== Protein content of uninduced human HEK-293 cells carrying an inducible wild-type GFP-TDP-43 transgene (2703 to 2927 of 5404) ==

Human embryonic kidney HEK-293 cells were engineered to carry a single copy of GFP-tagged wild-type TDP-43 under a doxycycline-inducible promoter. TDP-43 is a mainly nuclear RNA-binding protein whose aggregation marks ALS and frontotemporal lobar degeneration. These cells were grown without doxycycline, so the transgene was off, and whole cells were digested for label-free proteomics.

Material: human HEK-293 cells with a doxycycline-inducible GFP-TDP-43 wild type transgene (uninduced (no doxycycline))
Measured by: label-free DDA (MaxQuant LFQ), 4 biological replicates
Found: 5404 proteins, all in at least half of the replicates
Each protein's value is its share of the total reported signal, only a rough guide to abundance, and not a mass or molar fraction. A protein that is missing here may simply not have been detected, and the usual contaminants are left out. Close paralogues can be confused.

2703. SCRN3; 30 ppm
2704. HSPBP1; 30 ppm
2705. CDKN2AIP; 30 ppm
2706. KIAA2013; 30 ppm
2707. DHX8; 30 ppm
2708. PDCL3; 30 ppm
2709. SUGP1; 30 ppm
2710. SMC5; 30 ppm
2711. NOL8; 30 ppm
2712. CCDC22; 30 ppm
2713. TM9SF4; 30 ppm
2714. TRAFD1; 30 ppm
2715. MSH3; 30 ppm
2716. VPS25; 30 ppm
2717. NMD3; 30 ppm
2718. GNE; 30 ppm
2719. SCYL2; 30 ppm
2720. ASRGL1; 30 ppm
2721. PMF1; 30 ppm
2722. VMA21; 30 ppm
2723. CFAP36; 29 ppm
2724. OSBPL9; 29 ppm
2725. GSTM3; 29 ppm
2726. TOX4; 29 ppm
2727. PREPL; 29 ppm
2728. UBE2Z; 29 ppm
2729. ARFGAP2; 29 ppm
2730. POLR1E; 29 ppm
2731. TIMM8A; 29 ppm
2732. CELF1; 29 ppm
2733. ZFYVE16; 29 ppm
2734. KGD4; 29 ppm
2735. MORF4L2; 29 ppm
2736. MMTAG2; 29 ppm
2737. RBM6; 29 ppm
2738. RIOK1; 29 ppm
2739. LSM12; 29 ppm
2740. CHMP2B; 29 ppm
2741. GADD45GIP1; 29 ppm
2742. CBFB; 29 ppm
2743. MRPS18A; 29 ppm
2744. PPP1CB; 29 ppm
2745. HARS2; 29 ppm
2746. HLCS; 29 ppm
2747. SEC61A1; 29 ppm
2748. SGF29; 29 ppm
2749. GUK1; 29 ppm
2750. CTSZ; 29 ppm
2751. ANLN; 29 ppm
2752. POLR1B; 29 ppm
2753. SOAT1; 29 ppm
2754. COMMD3; 29 ppm
2755. DNPEP; 29 ppm
2756. SSU72; 29 ppm
2757. INTS13; 29 ppm
2758. ZNF830; 29 ppm
2759. NCAPD3; 29 ppm
2760. CDKAL1; 29 ppm
2761. SMARCAD1; 29 ppm
2762. XRN1; 29 ppm
2763. TAF6; 29 ppm
2764. RHOG; 29 ppm
2765. MYO18A; 28 ppm
2766. IFIT5; 28 ppm
2767. C11orf98; 28 ppm
2768. PTPN23; 28 ppm
2769. ZC3HC1; 28 ppm
2770. USP8; 28 ppm
2771. PAK1IP1; 28 ppm
2772. FYCO1; 28 ppm
2773. NFU1; 28 ppm
2774. CHD1L; 28 ppm
2775. UBE2Q1; 28 ppm
2776. SURF2; 28 ppm
2777. DOHH; 28 ppm
2778. NT5DC2; 28 ppm
2779. CHAC2; 28 ppm
2780. CRK; 28 ppm
2781. GSN; 28 ppm
2782. NECTIN2; 28 ppm
2783. FNTA; 28 ppm
2784. CRLF3; 28 ppm
2785. TIMM8B; 28 ppm
2786. IST1; 28 ppm
2787. GYS1; 28 ppm
2788. PTPN13; 28 ppm
2789. PDIA5; 28 ppm
2790. MRFAP1; 28 ppm
2791. TMX3; 28 ppm
2792. CMC1; 28 ppm
2793. EFL1; 28 ppm
2794. POLR3C; 28 ppm
2795. NUF2; 28 ppm
2796. NRAS; 28 ppm
2797. ARPC5L; 28 ppm
2798. PLK1; 28 ppm
2799. EPCAM; 28 ppm
2800. DNAJB12; 28 ppm
2801. PAK1; 28 ppm
2802. USP19; 28 ppm
2803. SMARCD1; 28 ppm
2804. GCLC; 28 ppm
2805. ANKFY1; 27 ppm
2806. ROCK1; 27 ppm
2807. DNAJC19; 27 ppm
2808. MIEN1; 27 ppm, detected in 3 of 4
2809. SUMO3; 27 ppm, detected in 3 of 4
2810. RFC3; 27 ppm
2811. UBE3C; 27 ppm
2812. NAA35; 27 ppm
2813. SDSL; 27 ppm
2814. SLC25A4; 27 ppm, detected in 3 of 4
2815. FKBP15; 27 ppm
2816. CLPTM1; 27 ppm
2817. SIRT1; 27 ppm
2818. SLTM; 27 ppm
2819. CNPY3; 27 ppm
2820. SEPTIN6; 27 ppm
2821. LSR; 27 ppm
2822. CAV1; 27 ppm
2823. SPTLC1; 27 ppm
2824. CCDC97; 27 ppm
2825. NPTN; 27 ppm
2826. MTARC2; 27 ppm
2827. ATG7; 27 ppm
2828. FAM169A; 27 ppm
2829. RIOK2; 27 ppm
2830. SLC29A1; 27 ppm
2831. MAOA; 27 ppm
2832. TTC27; 27 ppm
2833. OTUD6B; 27 ppm
2834. SMARCA1; 27 ppm
2835. C12orf57; 27 ppm
2836. POLR1G; 27 ppm
2837. MPG; 27 ppm
2838. MAP2K2; 27 ppm
2839. MAP7D3; 27 ppm
2840. PIGT; 27 ppm
2841. NKAP; 27 ppm
2842. CRYZL1; 27 ppm
2843. COG7; 27 ppm
2844. CROCC; 27 ppm, detected in 2 of 4
2845. EXOSC9; 27 ppm
2846. CWC15; 27 ppm
2847. SBF1; 27 ppm
2848. NCR3LG1; 27 ppm
2849. CTPS2; 27 ppm
2850. CIAO1; 27 ppm
2851. PRCC; 27 ppm
2852. OSBPL11; 27 ppm
2853. MPDU1; 27 ppm
2854. TACO1; 27 ppm
2855. TP53BP2; 27 ppm
2856. RAB8B; 27 ppm
2857. ERGIC2; 27 ppm
2858. ZWILCH; 27 ppm
2859. ZMYND8; 27 ppm
2860. ELP3; 26 ppm
2861. MTARC1; 26 ppm
2862. METTL1; 26 ppm
2863. SMAP1; 26 ppm
2864. AIF1L; 26 ppm
2865. SCPEP1; 26 ppm
2866. NT5C3B; 26 ppm
2867. TSN; 26 ppm
2868. HSPA12A; 26 ppm
2869. PPP2R5E; 26 ppm
2870. CTSC; 26 ppm
2871. STT3B; 26 ppm
2872. POLB; 26 ppm
2873. ANAPC2; 26 ppm
2874. REXO4; 26 ppm
2875. NELFE; 26 ppm
2876. SNTB2; 26 ppm
2877. MRPL14; 26 ppm
2878. ZNHIT6; 26 ppm
2879. MSI1; 26 ppm
2880. CYFIP2; 26 ppm
2881. SCLY; 26 ppm
2882. PMVK; 26 ppm
2883. PURA; 26 ppm
2884. SPECC1L; 26 ppm
2885. NFXL1; 26 ppm
2886. POM121C; 26 ppm
2887. RPE; 26 ppm
2888. MRPS5; 26 ppm
2889. VPS16; 26 ppm
2890. CIZ1; 26 ppm
2891. LAMP2; 26 ppm
2892. NDUFA7; 26 ppm
2893. INTS3; 26 ppm
2894. BACC1; 26 ppm
2895. NRBP1; 25 ppm
2896. BRI3BP; 25 ppm
2897. GSE1; 25 ppm
2898. PSMG2; 25 ppm
2899. VAMP7; 25 ppm
2900. CDC34; 25 ppm
2901. ATRX; 25 ppm
2902. RNF113A; 25 ppm
2903. DHX29; 25 ppm
2904. ETFDH; 25 ppm
2905. TIMM10; 25 ppm
2906. STAM2; 25 ppm
2907. PPM1A; 25 ppm
2908. RB1; 25 ppm
2909. PIP4K2B; 25 ppm
2910. BAX; 25 ppm
2911. TNKS1BP1; 25 ppm
2912. TRIAP1; 25 ppm
2913. ITSN1; 25 ppm
2914. BABAM2; 25 ppm
2915. DPM3; 25 ppm, detected in 3 of 4
2916. NSUN5; 25 ppm
2917. DAD1; 25 ppm, detected in 3 of 4
2918. DHX33; 25 ppm
2919. MED4; 25 ppm
2920. MPDZ; 25 ppm
2921. CNOT9; 25 ppm
2922. APIP; 25 ppm
2923. RSBN1L; 25 ppm
2924. ARHGAP22; 25 ppm, detected in 3 of 4
2925. SNRPD1; 25 ppm
2926. EXOSC3; 25 ppm
2927. MTA3; 25 ppm